Neurospora crassa NCU07273 Bet v1-like protein [Q7S943]

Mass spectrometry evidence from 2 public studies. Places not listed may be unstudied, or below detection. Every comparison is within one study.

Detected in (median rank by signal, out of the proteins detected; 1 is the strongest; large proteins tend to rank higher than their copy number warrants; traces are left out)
• conidia	#360 of 3600 (1 study)
• cultured cells	#1100 of 3600 (1 study)
• mycelium	#1500 of 3600 (1 study)